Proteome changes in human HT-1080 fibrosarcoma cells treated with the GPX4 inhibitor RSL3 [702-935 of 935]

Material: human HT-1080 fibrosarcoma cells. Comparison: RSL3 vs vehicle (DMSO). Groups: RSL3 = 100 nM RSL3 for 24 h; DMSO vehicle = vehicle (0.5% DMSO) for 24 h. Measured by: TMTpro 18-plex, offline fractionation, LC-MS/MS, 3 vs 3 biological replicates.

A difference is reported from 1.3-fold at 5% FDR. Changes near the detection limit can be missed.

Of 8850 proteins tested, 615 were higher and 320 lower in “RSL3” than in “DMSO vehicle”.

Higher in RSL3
PLPP3 (Phospholipid phosphatase 3) — 1.4×, 3/3 agree
MANF (Mesencephalic astrocyte-derived neurotrophic factor) — 1.4×, 3/3 agree
SEC62 (Translocation protein SEC62) — 1.4×, 3/3 agree
COLGALT1 (Procollagen galactosyltransferase 1) — 1.4×, 3/3 agree
POMGNT1 (Isoform of Q8WZA1, Protein O-linked-mannose beta-1,2-N-acetylglucosaminyltransferase) — 1.4×, 3/3 agree
ERO1A (ERO1-like protein alpha) — 1.4×, 3/3 agree
ARHGEF6 (Rho guanine nucleotide exchange factor 6) — 1.4×, 3/3 agree
UQCRFS1 (Cytochrome b-c1 complex subunit Rieske, mitochondrial) — 1.4×, 3/3 agree
RHBDD3 (Rhomboid domain-containing protein 3) — 1.4×, 3/3 agree
NCOA4 (Nuclear receptor coactivator 4) — 1.4×, 3/3 agree
CYC1 (Cytochrome c1, heme protein, mitochondrial) — 1.4×, 3/3 agree
FKBP14 (Peptidyl-prolyl cis-trans isomerase FKBP14) — 1.4×, 3/3 agree
CHPF (Chondroitin sulfate synthase 2) — 1.4×, 3/3 agree
COL5A1 (Collagen alpha-1(V) chain) — 1.4×, 3/3 agree
RALA (Ras-related protein Ral-A) — 1.4×, 3/3 agree
LAMA1 (Laminin subunit alpha-1) — 1.4×, 3/3 agree
OPA3 (Optic atrophy 3 protein) — 1.4×, 3/3 agree
RBM47 (RNA-binding protein 47) — 1.4×, 3/3 agree
HMGCL (Hydroxymethylglutaryl-CoA lyase, mitochondrial) — 1.4×, 3/3 agree
IL7R (Interleukin-7 receptor subunit alpha) — 1.4×, 3/3 agree
DIPK2A (Divergent protein kinase domain 2A) — 1.4×, 3/3 agree
ADPGK (ADP-dependent glucokinase) — 1.4×, 3/3 agree
TM9SF3 (Transmembrane 9 superfamily member 3) — 1.4×, 3/3 agree
LZTS2 (Leucine zipper putative tumor suppressor 2) — 1.4×, 3/3 agree
PDK3 ([Pyruvate dehydrogenase (acetyl-transferring)] kinase isozyme 3, mitochondrial) — 1.4×, 3/3 agree
DLST (Dihydrolipoyllysine-residue succinyltransferase component of 2-oxoglutarate dehydrogenase complex, mitochondrial) — 1.4×, 3/3 agree
MT-ND4 (NADH-ubiquinone oxidoreductase chain 4) — 1.4×, 3/3 agree
RPN2 (Isoform of P04844, Dolichyl-diphosphooligosaccharide--protein glycosyltransferase subunit 2) — 1.4×, 3/3 agree
ATP6V0D2 (V-type proton ATPase subunit d 2) — 1.4×, 3/3 agree
IRS2 (Insulin receptor substrate 2) — 1.4×, 3/3 agree
ECSIT (Evolutionarily conserved signaling intermediate in Toll pathway, mitochondrial) — 1.4×, 3/3 agree
MLEC (Malectin) — 1.4×, 3/3 agree
RAP2A (Ras-related protein Rap-2a) — 1.4×, 3/3 agree
DHRS2 (Dehydrogenase/reductase SDR family member 2, mitochondrial) — 1.4×, 3/3 agree
MAP1A (Isoform of P78559, Microtubule associated protein 1A) — 1.4×, 3/3 agree
ITGA11 (Integrin alpha-11) — 1.4×, 3/3 agree
COL18A1 (Collagen alpha-1(XVIII) chain) — 1.4×, 3/3 agree
QPCTL (Glutaminyl-peptide cyclotransferase-like protein) — 1.4×, 3/3 agree
PTPRS (Receptor-type tyrosine-protein phosphatase S) — 1.4×, 3/3 agree
LGALS3BP (Galectin-3-binding protein) — 1.4×, 3/3 agree
DDR1 (Epithelial discoidin domain-containing receptor 1) — 1.4×, 3/3 agree
TOR1A (Torsin-1A) — 1.4×, 3/3 agree
NDUFA13 (NADH dehydrogenase [ubiquinone] 1 alpha subcomplex subunit 13) — 1.4×, 3/3 agree
SLC6A8 (Sodium- and chloride-dependent creatine transporter 1) — 1.4×, 3/3 agree
NDUFB1 (NADH dehydrogenase [ubiquinone] 1 beta subcomplex subunit 1) — 1.4×, 3/3 agree
DPM1 (Isoform of O60762, Dolichol-phosphate mannosyltransferase subunit 1) — 1.4×, 3/3 agree
PSAP (Prosaposin) — 1.4×, 3/3 agree
SLC38A7 (Sodium-coupled neutral amino acid transporter 7) — 1.4×, 3/3 agree
NDUFAB1 (Acyl carrier protein, mitochondrial) — 1.4×, 3/3 agree
DAD1 (Dolichyl-diphosphooligosaccharide--protein glycosyltransferase subunit DAD1) — 1.4×, 3/3 agree
ABCC3 (ATP-binding cassette sub-family C member 3) — 1.4×, 3/3 agree
B4GALT3 (Beta-1,4-galactosyltransferase 3) — 1.4×, 3/3 agree
GLUD1 (Glutamate dehydrogenase 1, mitochondrial) — 1.4×, 3/3 agree
BNIP3L (BCL2/adenovirus E1B 19 kDa protein-interacting protein 3-like) — 1.4×, 3/3 agree
RND3 (Rho-related GTP-binding protein RhoE) — 1.4×, 3/3 agree
SUN2 (Isoform of Q9UH99, Sad1 and UNC84 domain containing 2) — 1.4×, 3/3 agree
RPN1 (Dolichyl-diphosphooligosaccharide--protein glycosyltransferase subunit 1) — 1.4×, 3/3 agree
OSTC (Oligosaccharyltransferase complex subunit OSTC) — 1.4×, 3/3 agree
ALG12 (Dol-P-Man:Man(7)GlcNAc(2)-PP-Dol alpha-1,6-mannosyltransferase) — 1.4×, 3/3 agree
SEZ6L2 (Isoform of Q6UXD5, Seizure related 6 homolog like 2) — 1.4×, 3/3 agree
GNAI1 (Guanine nucleotide-binding protein G(i) subunit alpha-1) — 1.4×, 3/3 agree
NDFIP2 (NEDD4 family-interacting protein 2) — 1.4×, 3/3 agree
TMEM41A (Transmembrane protein 41A) — 1.4×, 3/3 agree
HS2ST1 (Heparan sulfate 2-O-sulfotransferase 1) — 1.4×, 3/3 agree
GNG2 (Isoform of P59768, Guanine nucleotide-binding protein subunit gamma) — 1.4×, 3/3 agree
TMEM39B (Transmembrane protein 39B) — 1.4×, 3/3 agree
SGSH (N-sulphoglucosamine sulphohydrolase) — 1.4×, 3/3 agree
BCL7B (Isoform of Q9BQE9, B-cell CLL/lymphoma 7B, isoform CRA_a) — 1.4×, 3/3 agree
RNF170 (E3 ubiquitin-protein ligase RNF170) — 1.4×, 3/3 agree
RNF149 (E3 ubiquitin-protein ligase RNF149) — 1.4×, 3/3 agree
LMAN1 (Protein ERGIC-53) — 1.4×, 3/3 agree
CD63 (CD63 antigen) — 1.4×, 3/3 agree
RETSAT (All-trans-retinol 13,14-reductase) — 1.4×, 3/3 agree
NBR1 (Next to BRCA1 gene 1 protein) — 1.4×, 3/3 agree
MOGS (Mannosyl-oligosaccharide glucosidase) — 1.4×, 3/3 agree
RBL2 (Retinoblastoma-like protein 2) — 1.4×, 3/3 agree
SYVN1 (E3 ubiquitin-protein ligase synoviolin) — 1.4×, 3/3 agree
THBS3 (Thrombospondin-3) — 1.4×, 3/3 agree
SLC33A1 (Acetyl-coenzyme A transporter 1) — 1.4×, 3/3 agree
UQCRB (Cytochrome b-c1 complex subunit 7) — 1.4×, 3/3 agree
ATP6AP2 (Renin receptor) — 1.4×, 3/3 agree
RCN3 (Reticulocalbin-3) — 1.4×, 3/3 agree
DNAJC18 (DnaJ homolog subfamily C member 18) — 1.4×, 3/3 agree
ATP1B1 (Sodium/potassium-transporting ATPase subunit beta-1) — 1.4×, 3/3 agree
SLC25A3 (Solute carrier family 25 member 3) — 1.4×, 3/3 agree
GSR (Glutathione reductase, mitochondrial) — 1.4×, 3/3 agree
AGK (Acylglycerol kinase, mitochondrial) — 1.3×, 3/3 agree
GANAB (Neutral alpha-glucosidase AB) — 1.3×, 3/3 agree
UQCRQ (Cytochrome b-c1 complex subunit 8) — 1.3×, 3/3 agree
GXYLT1 (Glucoside xylosyltransferase 1) — 1.3×, 3/3 agree
CRELD2 (Protein disulfide isomerase CRELD2) — 1.3×, 3/3 agree
PIGO (GPI ethanolamine phosphate transferase 3, catalytic subunit) — 1.3×, 3/3 agree
SFT2D3 (Vesicle transport protein SFT2C) — 1.3×, 3/3 agree
NOTCH2 (Neurogenic locus notch homolog protein 2) — 1.3×, 3/3 agree
ERGIC1 (Endoplasmic reticulum-Golgi intermediate compartment protein 1) — 1.3×, 3/3 agree
RNF121 (E3 ubiquitin ligase RNF121) — 1.3×, 3/3 agree
PHYH (Phytanoyl-CoA dioxygenase, peroxisomal) — 1.3×, 3/3 agree
GDE1 (Glycerophosphodiester phosphodiesterase 1) — 1.3×, 3/3 agree
ATP10D (Phospholipid-transporting ATPase VD) — 1.3×, 3/3 agree
PXDN (Peroxidasin homolog) — 1.3×, 3/3 agree
TSPAN9 (Isoform of O75954, Tetraspanin) — 1.3×, 3/3 agree
ARRDC3 (Arrestin domain-containing protein 3) — 1.3×, 3/3 agree
ATP5ME (ATP synthase F(0) complex subunit e, mitochondrial) — 1.3×, 3/3 agree
CPD (Carboxypeptidase D) — 1.3×, 3/3 agree
B4GAT1 (Beta-1,4-glucuronyltransferase 1) — 1.3×, 3/3 agree
H1-0 (Histone H1.0) — 1.3×, 3/3 agree
ADGRA3 (Adhesion G protein-coupled receptor A3) — 1.3×, 3/3 agree
EMC1 (ER membrane protein complex subunit 1) — 1.3×, 3/3 agree
TDRKH (Tudor and KH domain-containing protein) — 1.3×, 3/3 agree
EXT1 (Exostosin-1) — 1.3×, 3/3 agree
THBS2 (Isoform of P35442, Thrombospondin 2) — 1.3×, 3/3 agree
BLVRB (Flavin reductase (NADPH)) — 1.3×, 3/3 agree
ABCC5 (ATP-binding cassette sub-family C member 5) — 1.3×, 3/3 agree
USF2 (Upstream stimulatory factor 2) — 1.3×, 3/3 agree
B4GALT1 (Beta-1,4-galactosyltransferase 1) — 1.3×, 3/3 agree
COQ6 (Ubiquinone biosynthesis monooxygenase COQ6, mitochondrial) — 1.3×, 3/3 agree
SEMA3F (Semaphorin-3F) — 1.3×, 3/3 agree
RNF139 (E3 ubiquitin-protein ligase RNF139) — 1.3×, 3/3 agree
NDUFA3 (NADH dehydrogenase [ubiquinone] 1 alpha subcomplex subunit 3) — 1.3×, 3/3 agree
PLOD1 (Procollagen-lysine,2-oxoglutarate 5-dioxygenase 1) — 1.3×, 3/3 agree
ERLIN2 (Erlin-2) — 1.3×, 3/3 agree
MAN2A1 (Alpha-mannosidase 2) — 1.3×, 3/3 agree
STT3A (Dolichyl-diphosphooligosaccharide--protein glycosyltransferase subunit STT3A) — 1.3×, 3/3 agree
ATP6AP1 (V-type proton ATPase subunit S1) — 1.3×, 3/3 agree
KGD4 (Alpha-ketoglutarate dehydrogenase component 4) — 1.3×, 3/3 agree
ADAM17 (Disintegrin and metalloproteinase domain-containing protein 17) — 1.3×, 3/3 agree
TUSC3 (Dolichyl-diphosphooligosaccharide--protein glycosyltransferase subunit TUSC3) — 1.3×, 3/3 agree
PTPRM (Receptor-type tyrosine-protein phosphatase mu) — 1.3×, 3/3 agree
CHCHD3 (Isoform of Q9NX63, Coiled-coil-helix-coiled-coil-helix domain containing 3) — 1.3×, 3/3 agree
DHRS7 (Dehydrogenase/reductase SDR family member 7) — 1.3×, 3/3 agree
THBS1 (Thrombospondin-1) — 1.3×, 3/3 agree
DNAJB11 (DnaJ homolog subfamily B member 11) — 1.3×, 3/3 agree
CD47 (Leukocyte surface antigen CD47) — 1.3×, 3/3 agree
RUSF1 (RUS family member 1) — 1.3×, 3/3 agree
KLHL24 (Kelch-like protein 24) — 1.3×, 3/3 agree
ANXA8L1 (Isoform of Q5VT79, Annexin) — 1.3×, 3/3 agree
CCDC90B (Coiled-coil domain-containing protein 90B, mitochondrial) — 1.3×, 3/3 agree
ME1 (NADP-dependent malic enzyme) — 1.3×, 3/3 agree
MGAT1 (Alpha-1,3-mannosyl-glycoprotein 2-beta-N-acetylglucosaminyltransferase) — 1.3×, 3/3 agree
SIL1 (Nucleotide exchange factor SIL1) — 1.3×, 3/3 agree
MAGT1 (Isoform of Q9H0U3, Magnesium transporter 1) — 1.3×, 3/3 agree
NLGN2 (Neuroligin-2) — 1.3×, 3/3 agree
PPIB (Peptidyl-prolyl cis-trans isomerase B) — 1.3×, 3/3 agree
MAN1B1 (Endoplasmic reticulum mannosyl-oligosaccharide 1,2-alpha-mannosidase) — 1.3×, 3/3 agree
DAG1 (Dystroglycan 1) — 1.3×, 3/3 agree
KDM3A (Lysine-specific demethylase 3A) — 1.3×, 3/3 agree
ERAP1 (Endoplasmic reticulum aminopeptidase 1) — 1.3×, 3/3 agree
TRIM16 (Tripartite motif-containing protein 16) — 1.3×, 3/3 agree
ATP6V0A1 (V-type proton ATPase 116 kDa subunit a 1) — 1.3×, 3/3 agree
LRRC41 (Leucine-rich repeat-containing protein 41) — 1.3×, 3/3 agree
FBXO30 (F-box only protein 30) — 1.3×, 3/3 agree
STOML2 (Stomatin-like protein 2, mitochondrial) — 1.3×, 3/3 agree
B3GAT3 (Galactosylgalactosylxylosylprotein 3-beta-glucuronosyltransferase 3) — 1.3×, 3/3 agree
FBXO42 (F-box only protein 42) — 1.3×, 3/3 agree
GOLM1 (Golgi membrane protein 1) — 1.3×, 3/3 agree
ST3GAL4 (Isoform of Q11206, ST3 beta-galactoside alpha-2,3-sialyltransferase 4) — 1.3×, 3/3 agree
DHDDS (Dehydrodolichyl diphosphate synthase complex subunit DHDDS) — 1.3×, 3/3 agree
TNFRSF1A (Isoform of P19438, Tumor necrosis factor receptor superfamily member 1A) — 1.3×, 3/3 agree
ST3GAL1 (CMP-N-acetylneuraminate-beta-galactosamide-alpha-2,3-sialyltransferase 1) — 1.3×, 3/3 agree
UGGT1 (UDP-glucose:glycoprotein glucosyltransferase 1) — 1.3×, 3/3 agree
SCCPDH (Saccharopine dehydrogenase-like oxidoreductase) — 1.3×, 3/3 agree
STX4 (Syntaxin-4) — 1.3×, 3/3 agree
LITAF (Isoform of Q99732, Lipopolysaccharide induced TNF factor) — 1.3×, 3/3 agree
ABI3BP (Isoform of Q7Z7G0, ABI family member 3 binding protein) — 1.3×, 3/3 agree
NDUFA7 (NADH dehydrogenase [ubiquinone] 1 alpha subcomplex subunit 7) — 1.3×, 3/3 agree
SERPINH1 (Serpin H1) — 1.3×, 3/3 agree
IL11 (Interleukin-11) — 1.3×, 3/3 agree
LMAN2L (VIP36-like protein) — 1.3×, 3/3 agree
TMEM161A (Transmembrane protein 161A) — 1.3×, 3/3 agree
TMEM245 (Transmembrane protein 245) — 1.3×, 3/3 agree
ALDH2 (Aldehyde dehydrogenase, mitochondrial) — 1.3×, 3/3 agree
PDIA5 (Protein disulfide-isomerase A5) — 1.3×, 3/3 agree
SEMA4G (Semaphorin-4G) — 1.3×, 3/3 agree
ZFAND5 (AN1-type zinc finger protein 5) — 1.3×, 3/3 agree
SLC3A2 (Isoform of P08195, Solute carrier family 3 member 2) — 1.3×, 3/3 agree
TMX4 (Thioredoxin-related transmembrane protein 4) — 1.3×, 3/3 agree
P3H1 (Prolyl 3-hydroxylase 1) — 1.3×, 3/3 agree
SEC11A (Signal peptidase complex catalytic subunit SEC11A) — 1.3×, 3/3 agree
CCDC167 (Coiled-coil domain-containing protein 167) — 1.3×, 3/3 agree
LTBP4 (Latent-transforming growth factor beta-binding protein 4) — 1.3×, 3/3 agree
SLC66A2 (Solute carrier family 66 member 2) — 1.3×, 3/3 agree
PXMP2 (Peroxisomal membrane protein 2) — 1.3×, 3/3 agree
CNK3/IPCEF1 (CNK3/IPCEF1 fusion protein) — 1.3×, 3/3 agree
PLSCR1 (Phospholipid scramblase 1) — 1.3×, 3/3 agree
MCAM (Cell surface glycoprotein MUC18) — 1.3×, 3/3 agree
ERP29 (Endoplasmic reticulum resident protein 29) — 1.3×, 3/3 agree
PCYOX1L (Prenylcysteine oxidase 1-like) — 1.3×, 3/3 agree
LIMD2 (LIM domain-containing protein 2) — 1.3×, 3/3 agree
MIA3 (Transport and Golgi organization protein 1 homolog) — 1.3×, 3/3 agree
DGCR2 (Isoform of P98153, DiGeorge syndrome critical region gene 2) — 1.3×, 3/3 agree
EMC2 (ER membrane protein complex subunit 2) — 1.3×, 3/3 agree
SLC37A4 (Glucose-6-phosphate exchanger SLC37A4) — 1.3×, 3/3 agree
SLC14A1 (Urea transporter 1) — 1.3×, 3/3 agree
MTX2 (Metaxin-2) — 1.3×, 3/3 agree
HS3ST3A1 (Heparan sulfate glucosamine 3-O-sulfotransferase 3A1) — 1.3×, 3/3 agree
ULK1 (Serine/threonine-protein kinase ULK1) — 1.3×, 3/3 agree
USE1 (Vesicle transport protein USE1) — 1.3×, 3/3 agree
ALG14 (UDP-N-acetylglucosamine transferase subunit ALG14) — 1.3×, 3/3 agree
TMEM120A (Isoform of Q9BXJ8, Transmembrane protein 120A) — 1.3×, 3/3 agree
NUS1 (Dehydrodolichyl diphosphate synthase complex subunit NUS1) — 1.3×, 3/3 agree
TMEM65 (Transmembrane protein 65) — 1.3×, 3/3 agree
PON2 (Isoform of Q15165, Paraoxonase) — 1.3×, 3/3 agree
GRAMD1B (Isoform of Q3KR37, GRAM domain containing 1B) — 1.3×, 3/3 agree
FKBP9 (Peptidyl-prolyl cis-trans isomerase FKBP9) — 1.3×, 3/3 agree
YME1L1 (ATP-dependent zinc metalloprotease YME1L1) — 1.3×, 3/3 agree
ZBTB37 (Zinc finger and BTB domain-containing protein 37) — 1.3×, 3/3 agree
F8W031 (readthrough, DUF3456 domain-containing protein) — 1.3×, 3/3 agree
PTRH2 (Isoform of Q9Y3E5, aminoacyl-tRNA hydrolase) — 1.3×, 3/3 agree
GNA13 (Guanine nucleotide-binding protein subunit alpha-13) — 1.3×, 3/3 agree
RDH11 (Retinol dehydrogenase 11) — 1.3×, 3/3 agree
ZRANB1 (Ubiquitin thioesterase ZRANB1) — 1.3×, 3/3 agree
AIFM2 (Ferroptosis suppressor protein 1) — 1.3×, 3/3 agree
SDF2L1 (Stromal cell-derived factor 2-like protein 1) — 1.3×, 3/3 agree
PCBP2 (Isoform of Q15366, Poly(rC) binding protein 2) — 1.3×, 3/3 agree
DNAJB9 (DnaJ homolog subfamily B member 9) — 1.3×, 3/3 agree
DLD (Dihydrolipoyl dehydrogenase, mitochondrial) — 1.3×, 3/3 agree
COLGALT2 (Procollagen galactosyltransferase 2) — 1.3×, 3/3 agree
HDAC4 (Isoform of P56524, Histone deacetylase) — 1.3×, 3/3 agree
PCDH1 (Protocadherin-1) — 1.3×, 3/3 agree
DNAJB4 (DnaJ homolog subfamily B member 4) — 1.3×, 3/3 agree
SIGMAR1 (Sigma non-opioid intracellular receptor 1) — 1.3×, 3/3 agree
PLD1 (Phospholipase D1) — 1.3×, 3/3 agree
ADAM9 (Disintegrin and metalloproteinase domain-containing protein 9) — 1.3×, 3/3 agree
ARHGEF40 (Rho guanine nucleotide exchange factor 40) — 1.3×, 3/3 agree
MT-CO2 (Cytochrome c oxidase subunit 2) — 1.3×, 3/3 agree
LRP6 (Low-density lipoprotein receptor-related protein 6) — 1.3×, 3/3 agree
RAB27B (Ras-related protein Rab-27B) — 1.3×, 3/3 agree
MTX3 (Metaxin-3) — 1.3×, 3/3 agree
ETFDH (Electron transfer flavoprotein-ubiquinone oxidoreductase, mitochondrial) — 1.3×, 3/3 agree
EMC4 (ER membrane protein complex subunit 4) — 1.3×, 3/3 agree
RETREG2 (Reticulophagy regulator 2) — 1.3×, 3/3 agree
NNT (NAD(P) transhydrogenase, mitochondrial) — 1.3×, 3/3 agree
SLC39A11 (Zinc transporter ZIP11) — 1.3×, 3/3 agree
TM9SF4 (Transmembrane 9 superfamily member 4) — 1.3×, 3/3 agree